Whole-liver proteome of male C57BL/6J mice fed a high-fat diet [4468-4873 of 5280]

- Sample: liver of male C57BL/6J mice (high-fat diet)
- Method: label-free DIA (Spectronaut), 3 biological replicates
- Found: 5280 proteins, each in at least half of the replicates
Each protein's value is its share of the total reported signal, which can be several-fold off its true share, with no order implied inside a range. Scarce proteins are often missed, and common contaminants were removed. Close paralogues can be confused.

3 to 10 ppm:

| Gene name | Protein id | Name |
| --- | --- | --- |
| 2310061I04Rik | B8JJ66 | Isoform of B8JJ69, MCG141136, isoform CRA_a |
| 5730455P16Rik | Q9CYI0 | Protein Njmu-R1 |
| Aamp | J3QN89 | WD_REPEATS_REGION domain-containing protein |
| Aars2 | Q14CH7 | Alanine--tRNA ligase, mitochondrial |
| Abcd4 | O89016 | Lysosomal cobalamin transporter ABCD4 |
| Ablim3 | Q69ZX8 | Actin-binding LIM protein 3 |
| Acap2 | Q6ZQK5 | Arf-GAP with coiled-coil, ANK repeat and PH domain-containing protein 2 |
| Adck5 | Q80V03 | Uncharacterized aarF domain-containing protein kinase 5 |
| Adgre1 | Q61549 | Adhesion G protein-coupled receptor E1 |
| Ahsa2 | Q8N9S3 | Activator of 90 kDa heat shock protein ATPase homolog 2 |
| Aip | O08915 | AH receptor-interacting protein |
| Akap1 | O08715 | A-kinase anchor protein 1, mitochondrial |
| Akr1b8 | P45377 | Aldose reductase-related protein 2 |
| Alas1 | Q8VC19 | 5-aminolevulinate synthase, non-specific, mitochondrial |
| Alkbh8 | Q80Y20 | tRNA (carboxymethyluridine(34)-5-O)-methyltransferase ALKBH8 |
| Amy2a5 | P00688 | Pancreatic alpha-amylase 2a5 |
| Anapc4 | Q91W96 | Anaphase-promoting complex subunit 4 |
| Ankle2 | Q6P1H6 | Ankyrin repeat and LEM domain-containing protein 2 |
| Apol9a | Q8VDU3 | Apol9a protein |
| Appl2 | Q8K3G9 | DCC-interacting protein 13-beta |
| Arhgef16 | Q3U5C8 | Rho guanine nucleotide exchange factor 16 |
| Arih1 | Q9Z1K5 | E3 ubiquitin-protein ligase ARIH1 |
| Arih2 | Q9Z1K6 | E3 ubiquitin-protein ligase ARIH2 |
| Arl2 | Q9D0J4 | ADP-ribosylation factor-like protein 2 |
| Ate1 | Q9Z2A5 | Arginyl-tRNA--protein transferase 1 |
| Atg12 | Q9CQY1 | Ubiquitin-like protein ATG12 |
| Atp6v0c | P63082 | V-type proton ATPase 16 kDa proteolipid subunit c |
| Atrn | Q9WU60 | Attractin |
| Bms1 | Q6PGF5 | Bms1-type G domain-containing protein |
| Bola3 | Q8CEI1 | BolA-like protein 3 |
| Brix1 | Q9DCA5 | Ribosome biogenesis protein BRX1 homolog |
| C1galt1c1 | Q9JMG2 | C1GALT1-specific chaperone 1 |
| C8b | Q8BH35 | Complement component C8 beta chain |
| Capn7 | Q9R1S8 | Calpain-7 |
| Card19 | Q9D1I2 | Caspase recruitment domain-containing protein 19 |
| Carmil1 | Q6EDY6 | F-actin-uncapping protein LRRC16A |
| Ccnk | O88874 | Cyclin-K |
| Ccnt1 | Q9QWV9 | Cyclin-T1 |
| Cdc23 | Q8BGZ4 | Cell division cycle protein 23 homolog |
| Cdc40 | Q9DC48 | Pre-mRNA-processing factor 17 |
| Cdk9 | Q99J95 | Cyclin-dependent kinase 9 |
| Ces2b | Q6PDB7 | Carboxylic ester hydrolase |
| Cfb | P04186 | Complement factor B |
| Chd1 | P40201 | Chromodomain-helicase-DNA-binding protein 1 |
| Chuk | Q60680 | Inhibitor of nuclear factor kappa-B kinase subunit alpha |
| Ckap4 | Q8BMK4 | Cytoskeleton-associated protein 4 |
| Clcc1 | Q99LI2 | Chloride channel CLIC-like protein 1 |
| Clcn3 | P51791 | H(+)/Cl(-) exchange transporter 3 |
| Cmc2 | Q8K199 | COX assembly mitochondrial protein 2 homolog |
| Cog4 | Q8R1U1 | Conserved oligomeric Golgi complex subunit 4 |
| Cog5 | Q8C0L8 | Conserved oligomeric Golgi complex subunit 5 |
| Col14a1 | Q80X19 | Collagen alpha-1(XIV) chain |
| Cops5 | O35864 | COP9 signalosome complex subunit 5 |
| Coq4 | Q8BGB8 | Ubiquinone biosynthesis protein COQ4 homolog, mitochondrial |
| Cpd | O89001 | Carboxypeptidase D |
| Csnk2a2 | O54833 | Casein kinase II subunit alpha' |
| Csrp1 | P97315 | Cysteine and glycine-rich protein 1 |
| Csrp2 | P97314 | Cysteine and glycine-rich protein 2 |
| Ctif | Q6PEE2 | CBP80/20-dependent translation initiation factor |
| Ctr9 | Q62018 | RNA polymerase-associated protein CTR9 homolog |
| Custos | Q3UY34 | Protein CUSTOS |
| Cyp2b10 | G3X8Q9 | Isoform of P12791, Cytochrome P450 2B10 |
| Cyp4a32 | A2A8T1 | Cytochrome P450, family 4, subfamily a, polypeptide 32 |
| Czib | Q8BHG2 | CXXC motif containing zinc binding protein |
| Dck | P43346 | Deoxycytidine kinase |
| Ddrgk1 | Q80WW9 | DDRGK domain-containing protein 1 |
| Ddx55 | Q6ZPL9 | ATP-dependent RNA helicase DDX55 |
| Dennd3 | A2RT67 | DENN domain-containing protein 3 |
| Dennd4a | E9Q8V6 | DENN/MADD domain-containing 4A |
| Dennd4b | Q3U1Y4 | DENN domain-containing protein 4B |
| Dgat1 | Q9Z2A7 | Diacylglycerol O-acyltransferase 1 |
| Dido1 | Q8C9B9 | Death-inducer obliterator 1 |
| Dnajc10 | Q9DC23 | DnaJ homolog subfamily C member 10 |
| Dnph1 | Q80VJ3 | 5-hydroxymethyl-dUMP N-hydrolase |
| Dpp8 | Q80YA7 | Dipeptidyl peptidase 8 |
| Dpy30 | Q99LT0 | Protein dpy-30 homolog |
| Dtd1 | Q9DD18 | D-aminoacyl-tRNA deacylase 1 |
| Dus1l | Q8C2P3 | tRNA-dihydrouridine(16/17) synthase [NAD(P)(+)]-like |
| Dus3l | Q91XI1 | tRNA-dihydrouridine(47) synthase [NAD(P)(+)]-like |
| Dynlrb1 | P62627 | Dynein light chain roadblock-type 1 |
| Ecm1 | Q61508 | Extracellular matrix protein 1 |
| Edc4 | Q3UJB9 | Enhancer of mRNA-decapping protein 4 |
| Ehmt1 | Q5DW34 | Histone-lysine N-methyltransferase EHMT1 |
| Eif2ak2 | Q03963 | Interferon-induced, double-stranded RNA-activated protein kinase |
| Elp2 | Q91WG4 | Elongator complex protein 2 |
| Eml3 | Q8VC03 | Echinoderm microtubule-associated protein-like 3 |
| Eno3 | P21550 | Beta-enolase |
| Enpp6 | Q8BGN3 | Glycerophosphocholine cholinephosphodiesterase ENPP6 |
| ENSEMBL:ENSBTAP00000024146 | ENSEMBL:ENSBTAP00000024146 | taurus) similar to alpha-2-macroglobulin isoform 1 |
| Epb41l4b | Q9JMC8 | Band 4.1-like protein 4B |
| Epm2a | Q9WUA5 | Laforin |
| Erlin1 | Q91X78 | Erlin-1 |
| Errfi1 | Q99JZ7 | ERBB receptor feedback inhibitor 1 |
| Exoc3l2 | D3YUP5 | Exocyst complex component 3-like 2 |
| Exoc6b | A6H5Z3 | Exocyst complex component 6B |
| Exoc8 | Q6PGF7 | Exocyst complex component 8 |
| Exosc2 | Q8VBV3 | Exosome complex component RRP4 |
| Fadd | Q61160 | FAS-associated death domain protein |
| Fam114a1 | Q9D281 | Protein Noxp20 |
| Fam98b | Q80VD1 | Protein FAM98B |
| Fbxo21 | Q8VDH1 | F-box only protein 21 |
| Fbxo9 | Q8BK06 | F-box only protein 9 |
| Fgd6 | Q69ZL1 | FYVE, RhoGEF and PH domain-containing protein 6 |
| Fhod1 | Q6P9Q4 | FH1/FH2 domain-containing protein 1 |
| Fkbp15 | Q6P9Q6 | FK506-binding protein 15 |
| Flot2 | Q60634 | Flotillin-2 |
| Flt4 | P35917 | Vascular endothelial growth factor receptor 3 |
| Fntb | Q8K2I1 | Protein farnesyltransferase subunit beta |
| Fpgt | G5E8F4 | Fucose-1-phosphate guanylyltransferase |
| Fth1 | P09528 | Ferritin heavy chain |
| Fuca1 | Q99LJ1 | Tissue alpha-L-fucosidase |
| Fyttd1 | Q91Z49 | UAP56-interacting factor |
| Fzr1 | Q9R1K5 | Fizzy-related protein homolog |
| Galnt4 | O08832 | Polypeptide N-acetylgalactosaminyltransferase 4 |
| Gcc1 | Q9D4H2 | GRIP and coiled-coil domain-containing protein 1 |
| Gigyf2 | Q6Y7W8 | GRB10-interacting GYF protein 2 |
| Gimap9 | G3X987 | GTPase IMAP family member 9 |
| Gla | P51569 | Alpha-galactosidase A |
| Glrx | Q9QUH0 | Glutaredoxin-1 |
| Gmds | Q8K0C9 | GDP-mannose 4,6 dehydratase |
| Gna12 | P27600 | Guanine nucleotide-binding protein subunit alpha-12 |
| Golph3 | Q9CRA5 | Golgi phosphoprotein 3 |
| Gpnmb | Q99P91 | Transmembrane glycoprotein NMB |
| Gpr182 | G3X9R9 | Isoform of P43142, Adrenomedullin receptor |
| Gramd2b | Q6PEM6 | GRAM domain-containing protein 2B |
| Grb2 | Q60631 | Growth factor receptor-bound protein 2 |
| Gtf3c4 | Q8BMQ2 | General transcription factor 3C polypeptide 4 |
| Gtpbp8 | Q9CY28 | GTP-binding protein 8 |
| Gucy1a1 | Q9ERL9 | Guanylate cyclase soluble subunit alpha-1 |
| Guf1 | Q8C3X4 | Translation factor Guf1, mitochondrial |
| Gusb | P12265 | Beta-glucuronidase |
| Habp4 | E9QKB2 | Isoform of Q9JKS5, Intracellular hyaluronan-binding protein 4 |
| Hck | P08103 | Tyrosine-protein kinase HCK |
| Hdac3 | O88895 | Histone deacetylase 3 |
| Hdac6 | Q9Z2V5 | Protein deacetylase HDAC6 |
| Herc1 | E9PZP8 | HECT and RLD domain-containing E3 ubiquitin protein ligase family member 1 |
| Hip1r | Q9JKY5 | Huntingtin-interacting protein 1-related protein |
| Hltf | Q6PCN7 | Helicase-like transcription factor |
| Hnrnph2 | P70333 | Heterogeneous nuclear ribonucleoprotein H2 |
| Hspa12b | Q9CZJ2 | Heat shock 70 kDa protein 12B |
| Ice2 | Q3UZ18 | Little elongation complex subunit 2 |
| Ift140 | E9PY46 | Intraflagellar transport protein 140 homolog |
| Igfals | P70389 | Insulin-like growth factor-binding protein complex acid labile subunit |
| Ighv7-1 | A0A075B5S2 | Ig-like domain-containing protein |
| Igkc | P01837 | Immunoglobulin kappa constant |
| Ikbke | Q9R0T8 | Inhibitor of nuclear factor kappa-B kinase subunit epsilon |
| Inhbe | O08717 | Inhibin beta E chain |
| Inpp5a | Q7TNC9 | Inositol polyphosphate-5-phosphatase A |
| Ints15 | Q8BGA7 | Integrator complex subunit 15 |
| Ints2 | Q80UK8 | Integrator complex subunit 2 |
| Ints4 | Q8CIM8 | Integrator complex subunit 4 |
| Iscu | Q9D7P6 | Iron-sulfur cluster assembly enzyme ISCU |
| Itgal | P24063 | Integrin alpha-L |
| Itgb2 | P11835 | Integrin beta-2 |
| Iws1 | Q8C1D8 | Protein IWS1 homolog |
| Jak1 | P52332 | Tyrosine-protein kinase JAK1 |
| Kat8 | Q9D1P2 | Histone acetyltransferase KAT8 |
| Kdm2a | P59997 | Lysine-specific demethylase 2A |
| Kdsr | Q6GV12 | 3-ketodihydrosphingosine reductase |
| Khnyn | Q80U38 | Protein KHNYN |
| Kng2 | Q6S9I0 | Isoform of Q6S9I3, Kng2 protein |
| Kpna6 | O35345 | Importin subunit alpha-7 |
| Larp4 | Q8BWW4 | La-related protein 4 |
| Lcmt1 | A0A0U1RNF2 | Leucine carboxyl methyltransferase 1 |
| Limd1 | Q9QXD8 | LIM domain-containing protein 1 |
| Lipc | P27656 | Hepatic triacylglycerol lipase |
| Lipo2 | D3YY49 | Lipase |
| Lrpap1 | P55302 | Alpha-2-macroglobulin receptor-associated protein |
| Lrrc14 | Q8VC16 | Leucine-rich repeat-containing protein 14 |
| Lsm14b | Q8CGC4 | Protein LSM14 homolog B |
| Lsm7 | Q9CQQ8 | U6 snRNA-associated Sm-like protein LSm7 |
| Luzp1 | Q8R4U7 | Leucine zipper protein 1 |
| Lyn | P25911 | Tyrosine-protein kinase Lyn |
| Lyrm4 | Q8K215 | LYR motif-containing protein 4 |
| Map2k5 | Q9WVS7 | Dual specificity mitogen-activated protein kinase kinase 5 |
| Map4k5 | Q8BPM2 | Mitogen-activated protein kinase kinase kinase kinase 5 |
| Marcks | P26645 | Myristoylated alanine-rich C-kinase substrate |
| Mbd2 | Q9Z2E1 | Methyl-CpG-binding domain protein 2 |
| Mcmbp | Q8R3C0 | Mini-chromosome maintenance complex-binding protein |
| Mcur1 | Q9CXD6 | Mitochondrial calcium uniporter regulator 1 |
| Mdn1 | A2ANY6 | Midasin |
| Mettl18 | Q9CZ09 | Histidine protein methyltransferase 1 homolog |
| Mfsd3 | Q5U419 | Major facilitator superfamily domain-containing protein 3 |
| Mfsd5 | Q921Y4 | Molybdate-anion transporter |
| Mga | A2AWL7 | MAX gene-associated protein |
| MGI:1920717 | Q9D9H8 | Mitochondrial protein C2orf69 homolog |
| MGI:2140680 | Q80WR5 | UPF0688 protein C1orf174 homolog |
| Mief2 | Q5NCS9 | Mitochondrial dynamics protein MID49 |
| Mmtag2 | Q99LX5 | Multiple myeloma tumor-associated protein 2 homolog |
| Mphosph8 | Q3TYA6 | M-phase phosphoprotein 8 |
| Mrpl2 | Q9D773 | Large ribosomal subunit protein uL2m |
| Mrpl46 | Q9EQI8 | Large ribosomal subunit protein mL46 |
| Mrps15 | Q9DC71 | Small ribosomal subunit protein uS15m |
| Mrps31 | Q61733 | Small ribosomal subunit protein mS31 |
| Mrto4 | Q9D0I8 | mRNA turnover protein 4 homolog |
| Mst1 | P26928 | Hepatocyte growth factor-like protein |
| Mthfsd | D3Z4L1 | Isoform of Q3URQ7, Methenyltetrahydrofolate synthase domain-containing protein |
| Mtmr12 | Q80TA6 | Myotubularin-related protein 12 |
| Mtmr6 | Q8VE11 | Phosphatidylinositol-3,5-bisphosphate 3-phosphatase MTMR6 |
| Mtpap | Q9D0D3 | Poly(A) RNA polymerase, mitochondrial |
| Mycbp | Q9EQS3 | c-Myc-binding protein |
| Myo19 | Q5SV80 | Unconventional myosin-XIX |
| Myo5b | P21271 | Unconventional myosin-Vb |
| Myo7a | P97479 | Unconventional myosin-VIIa |
| Naa35 | Q6PHQ8 | N-alpha-acetyltransferase 35, NatC auxiliary subunit |
| Naaa | Q9D7V9 | N-acylethanolamine-hydrolyzing acid amidase |
| Naaladl2 | A0A0N4SUJ3 | N-acetylated alpha-linked acidic dipeptidase-like 2 |
| Nat9 | Q3UG98 | Alpha/beta-tubulin-N-acetyltransferase 9 |
| Nck1 | Q99M51 | SH2/SH3 adapter protein Nck1 |
| Nckap1l | Q8K1X4 | Nck-associated protein 1-like |
| Ncor2 | Q9WU42 | Nuclear receptor corepressor 2 |
| Ndc1 | Q8VCB1 | Nucleoporin NDC1 |
| Necab1 | Q8BG18 | N-terminal EF-hand calcium-binding protein 1 |
| Nhsl3 | A2A7S8 | NHS-like protein 3 |
| Nle1 | Q8VEJ4 | Notchless protein homolog 1 |
| Nol10 | Q5RJG1 | Nucleolar protein 10 |
| Npr1 | P18293 | Atrial natriuretic peptide receptor 1 |
| Nrif1 | Q923B3 | Neurotrophin receptor-interacting factor 1 |
| Nt5c3b | Q3UFY7 | 7-methylguanosine phosphate-specific 5'-nucleotidase |
| Nudt16 | Q6P3D0 | U8 snoRNA-decapping enzyme |
| Nudt2 | P56380 | Bis(5'-nucleosyl)-tetraphosphatase [asymmetrical] |
| Nup107 | Q8BH74 | Nuclear pore complex protein Nup107 |
| Nup153 | E9Q3G8 | Nuclear pore complex protein Nup153 |
| Nup37 | Q9CWU9 | Nucleoporin Nup37 |
| Nup62 | Q63850 | Nuclear pore glycoprotein p62 |
| Pacs1 | Q8K212 | Phosphofurin acidic cluster sorting protein 1 |
| Parp4 | E9PYK3 | Protein mono-ADP-ribosyltransferase PARP4 |
| Pbdc1 | Q9D0B6 | Protein PBDC1 |
| Pcsk9 | Q80W65 | Proprotein convertase subtilisin/kexin type 9 |
| Pdcd2 | P46718 | Programmed cell death protein 2 |
| Pde12 | Q3TIU4 | 2',5'-phosphodiesterase 12 |
| Pdhx | Q8BKZ9 | Pyruvate dehydrogenase protein X component, mitochondrial |
| Pdp1 | Q3UV70 | [Pyruvate dehydrogenase [acetyl-transferring]]-phosphatase 1, mitochondrial |
| Pex39 | Q9D727 | Peroxisomal biogenesis factor 39 |
| Pex7 | P97865 | Peroxisomal targeting signal 2 receptor |
| Pfdn1 | Q9CWM4 | Prefoldin subunit 1 |
| Pfdn6 | Q03958 | Prefoldin subunit 6 |
| Pgam5 | Q8BX10 | Serine/threonine-protein phosphatase PGAM5, mitochondrial |
| Pgs1 | Q8BHF7 | CDP-diacylglycerol--glycerol-3-phosphate 3-phosphatidyltransferase, mitochondrial |
| Phf1 | Q9Z1B8 | PHD finger protein 1 |
| Pigb | Q9JJQ0 | GPI alpha-1,2-mannosyltransferase 3 |
| Pigu | Q3TAA8 | Isoform of Q8K358, Phosphatidylinositol glycan anchor biosynthesis class U protein |
| Pkp4 | Q68FH0 | Plakophilin-4 |
| Pla2g15 | Q8VEB4 | Lysosomal phospholipase A and acyltransferase |
| Plcg1 | Q62077 | 1-phosphatidylinositol 4,5-bisphosphate phosphodiesterase gamma-1 |
| Plekhf2 | Q91WB4 | Pleckstrin homology domain-containing family F member 2 |
| Plod1 | Q9R0E2 | Procollagen-lysine,2-oxoglutarate 5-dioxygenase 1 |
| Poglut1 | Q8BYB9 | Protein O-glucosyltransferase 1 |
| Pold2 | O35654 | DNA polymerase delta subunit 2 |
| Poldip3 | Q8BG81 | Polymerase delta-interacting protein 3 |
| Polr1c | P52432 | DNA-directed RNA polymerases I and III subunit RPAC1 |
| Pop1 | Q8K205 | Processing of 1, ribonuclease P/MRP family, (S. cerevisiae) |
| Pphln1 | Q8K2H1 | Periphilin-1 |
| Ppih | Q9D868 | Peptidyl-prolyl cis-trans isomerase H |
| Ppm1l | Q8BHN0 | Protein phosphatase 1L |
| Prg4 | Q9JM99 | Proteoglycan 4 |
| Prkd3 | Q8K1Y2 | Serine/threonine-protein kinase D3 |
| Prpsap2 | Q8R574 | Phosphoribosyl pyrophosphate synthase-associated protein 2 |
| Psip1 | Q99JF8 | PC4 and SFRS1-interacting protein |
| Psma4 | Q9R1P0 | Proteasome subunit alpha type-4 |
| Ptcd1 | Q8C2E4 | Pentatricopeptide repeat-containing protein 1, mitochondrial |
| Ptpra | P18052 | Receptor-type tyrosine-protein phosphatase alpha |
| Ptprg | Q05909 | Receptor-type tyrosine-protein phosphatase gamma |
| Pygm | Q9WUB3 | Glycogen phosphorylase, muscle form |
| Q6PIU9 | Q6PIU9 | Uncharacterized protein FLJ45252 homolog |
| Rabac1 | Q9Z0S9 | Prenylated Rab acceptor protein 1 |
| Rad50 | P70388 | DNA repair protein RAD50 |
| Rai14 | Q9EP71 | Ankycorbin |
| Rarres1 | F6ZIS7 | Retinoic acid receptor responder (tazarotene-induced) 1 |
| Rbbp5 | Q8BX09 | Retinoblastoma-binding protein 5 |
| Rdh10 | Q8VCH7 | Retinol dehydrogenase 10 |
| Rdh13 | Q8CEE7 | Retinol dehydrogenase 13 |
| Rhbdd1 | Q8BHC7 | Rhomboid-related protein 4 |
| Ripk1 | Q60855 | Receptor-interacting serine/threonine-protein kinase 1 |
| Rnf14 | Q9JI90 | E3 ubiquitin-protein ligase RNF14 |
| Rnf149 | Q3U2C5 | E3 ubiquitin-protein ligase RNF149 |
| Rpa1 | Q8VEE4 | Replication protein A 70 kDa DNA-binding subunit |
| Rps24 | P62849 | Small ribosomal subunit protein eS24 |
| Rps6ka3 | P18654 | Ribosomal protein S6 kinase alpha-3 |
| Rpusd3 | Q14AI6 | Mitochondrial mRNA pseudouridine synthase Rpusd3 |
| Rrp12 | Q6P5B0 | RRP12-like protein |
| Rrp7a | Q9D1C9 | Ribosomal RNA-processing protein 7 homolog A |
| Rrs1 | Q9CYH6 | Ribosome biogenesis regulatory protein homolog |
| Rwdd2b | Q99M03 | RWD domain-containing protein 2B |
| Rxylt1 | Q8VDX6 | Ribitol-5-phosphate xylosyltransferase 1 |
| S100a11 | P50543 | Protein S100-A11 |
| Sap18 | O55128 | Histone deacetylase complex subunit SAP18 |
| Sap30bp | Q02614 | SAP30-binding protein |
| Sars2 | Q9JJL8 | Serine--tRNA ligase, mitochondrial |
| Scamp3 | O35609 | Secretory carrier-associated membrane protein 3 |
| Sccpdh | Q8R127 | Saccharopine dehydrogenase-like oxidoreductase |
| Seh1l | Q8R2U0 | Nucleoporin SEH1 |
| Senp3 | Q9EP97 | Sentrin-specific protease 3 |
| Serinc1 | Q9QZI8 | Serine incorporator 1 |
| Serpina10 | Q8R121 | Protein Z-dependent protease inhibitor |
| Sh3gl1 | Q62419 | Endophilin-A2 |
| Sin3a | Q60520 | Paired amphipathic helix protein Sin3a |
| Skap2 | Q3UND0 | Src kinase-associated phosphoprotein 2 |
| Slc10a5 | Q5PT54 | Sodium/bile acid cotransporter 5 |
| Slc12a2 | P55012 | Solute carrier family 12 member 2 |
| Slc12a7 | Q9WVL3 | Solute carrier family 12 member 7 |
| Slc30a1 | Q60738 | Proton-coupled zinc antiporter SLC30A1 |
| Slc35f6 | Q8VE96 | Solute carrier family 35 member F6 |
| Slc39a9 | Q8BFU1 | Zinc transporter ZIP9 |
| Slc4a7 | Q8BTY2 | Sodium bicarbonate cotransporter 3 |
| Slc6a12 | P31651 | Sodium- and chloride-dependent betaine transporter |
| Smad5 | P97454 | Mothers against decapentaplegic homolog 5 |
| Smap1 | Q91VZ6 | Stromal membrane-associated protein 1 |
| Smarcc1 | P97496 | SWI/SNF complex subunit SMARCC1 |
| Smc2 | Q8CG48 | Structural maintenance of chromosomes protein 2 |
| Smc6 | Q924W5 | Structural maintenance of chromosomes protein 6 |
| Smchd1 | Q6P5D8 | Structural maintenance of chromosomes flexible hinge domain-containing protein 1 |
| Smurf2 | A2A5Z6 | E3 ubiquitin-protein ligase SMURF2 |
| Snx30 | Q8CE50 | Sorting nexin-30 |
| Sp100 | Q8C405 | Isoform of O35892, Nuclear autoantigen Sp-100 |
| Spen | Q62504 | Msx2-interacting protein |
| Spg11 | Q3UHA3 | Spatacsin |
| Srgap2 | Q91Z67 | SLIT-ROBO Rho GTPase-activating protein 2 |
| Srsf4 | Q8VE97 | Serine/arginine-rich splicing factor 4 |
| Srsf5 | O35326 | Serine/arginine-rich splicing factor 5 |
| Sting1 | Q3TBT3 | Stimulator of interferon genes protein |
| Stk4 | Q9JI11 | Serine/threonine-protein kinase 4 |
| Ston2 | Q8BZ60 | Stonin-2 |
| Stx12 | Q9ER00 | Syntaxin-12 |
| Stx16 | Q8BVI5 | Syntaxin-16 |
| Stx6 | Q9JKK1 | Syntaxin-6 |
| Stxbp3 | Q60770 | Syntaxin-binding protein 3 |
| Svs5 | P30933 | Seminal vesicle secretory protein 5 |
| Syne2 | Q6ZWQ0 | Nesprin-2 |
| Szt2 | A2A9C3 | KICSTOR complex protein SZT2 |
| Tanc1 | Q0VGY8 | Protein TANC1 |
| Tatdn1 | Q6P8M1 | Deoxyribonuclease TATDN1 |
| Tbc1d23 | Q8K0F1 | TBC1 domain family member 23 |
| Tbxas1 | P36423 | Thromboxane-A synthase |
| Tcerg1 | Q8CGF7 | Transcription elongation regulator 1 |
| Them4 | Q3UUI3 | Acyl-coenzyme A thioesterase THEM4 |
| Ticam1 | Q80UF7 | TIR domain-containing adapter molecule 1 |
| Timm21 | Q8CCM6 | Mitochondrial import inner membrane translocase subunit Tim21 |
| Timm23 | Q9WTQ8 | Mitochondrial import inner membrane translocase subunit Tim23 |
| Timmdc1 | Q8BUY5 | Complex I assembly factor TIMMDC1, mitochondrial |
| Tlcd4 | Q8CGF5 | TLC domain-containing protein 4 |
| Tm6sf2 | Q8R1J1 | Transmembrane 6 superfamily member 2 |
| Tmem161b | Q8C2L6 | Transmembrane protein 161B |
| Tmem259 | Q8CIV2 | Membralin |
| Tmem260 | Q8BMD6 | Protein O-mannosyl-transferase TMEM260 |
| Tmem63b | Q3TWI9 | Mechanosensitive cation channel TMEM63B |
| Tmem87b | Q8BKU8 | Transmembrane protein 87B |
| Tom1l1 | Q923U0 | TOM1-like protein 1 |
| Tomm40l | Q9CZR3 | Mitochondrial import receptor subunit TOM40B |
| Trappc1 | Q5NCF2 | Trafficking protein particle complex subunit 1 |
| Trappc13 | Q3TIR1 | Trafficking protein particle complex subunit 13 |
| Trappc2l | Q9JME7 | Trafficking protein particle complex subunit 2-like protein |
| Trim32 | Q8CH72 | E3 ubiquitin-protein ligase TRIM32 |
| Trmt10c | Q3UFY8 | tRNA methyltransferase 10 homolog C |
| Trrap | E9PZA7 | Isoform of Q80YV3, Transformation/transcription domain-associated protein |
| Tsr1 | Q5SWD9 | Pre-rRNA-processing protein TSR1 homolog |
| Tubgcp3 | P58854 | Gamma-tubulin complex component 3 |
| Tubgcp4 | Q9D4F8 | Gamma-tubulin complex component 4 |
| Tubgcp6 | G5E8P0 | Gamma-tubulin complex component 6 |
| Tvp23b | Q9D8T4 | Golgi apparatus membrane protein TVP23 homolog B |
| Txlna | Q6PAM1 | Alpha-taxilin |
| Txlng | Q8BHN1 | Gamma-taxilin |
| Uba6 | Q8C7R4 | Ubiquitin-like modifier-activating enzyme 6 |
| Ubac2 | Q8R1K1 | Ubiquitin-associated domain-containing protein 2 |
| Ubap2 | Q91VX2 | Ubiquitin-associated protein 2 |
| Ube2f | Q9CY34 | NEDD8-conjugating enzyme UBE2F |
| Ube3a | O08759 | Ubiquitin-protein ligase E3A |
| Ublcp1 | Q8BGR9 | Ubiquitin-like domain-containing CTD phosphatase 1 |
| Ubr3 | Q5U430 | E3 ubiquitin-protein ligase UBR3 |
| Ubr5 | E9Q2H1 | Isoform of Q80TP3, E3 ubiquitin-protein ligase UBR5 |
| Uhrf1bp1 | B2KF50 | Chorein_N domain-containing protein |
| Unc119b | Q8C4B4 | Protein unc-119 homolog B |
| Usp22 | Q5DU02 | Ubiquitin carboxyl-terminal hydrolase 22 |
| Uvrag | Q8K245 | UV radiation resistance-associated protein |
| Vars2 | Q3U2A8 | Valine--tRNA ligase, mitochondrial |
| Vbp1 | P61759 | Prefoldin subunit 3 |
| Vps26c | O35075 | Vacuolar protein sorting-associated protein 26C |
| Vps33b | P59016 | Vacuolar protein sorting-associated protein 33B |
| Vps4a | Q8VEJ9 | Vacuolar protein sorting-associated protein 4A |
| Vps8 | Q0P5W1 | Vacuolar protein sorting-associated protein 8 homolog |
| Wbp11 | Q923D5 | WW domain-binding protein 11 |
| Wdfy4 | E9Q2M9 | WD repeat- and FYVE domain-containing protein 4 |
| Wdr11 | Q8K1X1 | WD repeat-containing protein 11 |
| Wdr33 | Q8K4P0 | pre-mRNA 3' end processing protein WDR33 |
| Wdr36 | Q3TA68 | Isoform of Q3TAQ9, Protein Wdr36 |
| Wdr45 | Q91VM3 | WD repeat domain phosphoinositide-interacting protein 4 |
| Wdr59 | Q8C0M0 | GATOR2 complex protein WDR59 |
| Wdtc1 | Q80ZK9 | WD and tetratricopeptide repeats protein 1 |
| Xpo4 | Q9ESJ0 | Exportin-4 |
| Yipf3 | Q3UDR8 | Protein YIPF3 |
| Zc3h13 | E9Q784 | Zinc finger CCCH domain-containing protein 13 |
| Zc3h14 | Q8BJ05 | Zinc finger CCCH domain-containing protein 14 |
| Zc3h18 | Q0P678 | Zinc finger CCCH domain-containing protein 18 |
| Zdbf2 | Q5SS00 | DBF4-type zinc finger-containing protein 2 homolog |
| Zfand2b | Q91X58 | AN1-type zinc finger protein 2B |
| Zfp36l1 | P23950 | mRNA decay activator protein ZFP36L1 |
| Zfp874b | Q7M6X2 | Regulator of sex-limitation candidate 16 |
| Zfyve9 | A0S860 | Isoform of A2A8R0, Protein Zfyve9 |
| Zkscan3 | Q91VW9 | Zinc finger protein with KRAB and SCAN domains 3 |
| Zmynd11 | Q8R5C8 | Zinc finger MYND domain-containing protein 11 |
| Znf106 | O88466 | Zinc finger protein 106 |
| Znf219 | Q6IQX8 | Zinc finger protein 219 |
| Znf22 | Q9ERU3 | Zinc finger protein 22 |
| Znf638 | Q61464 | Zinc finger protein 638 |
| Znf787 | Q8BIF9 | Zinc finger protein 787 |
| Zscan21 | Q07231 | Zinc finger and SCAN domain-containing protein 21 |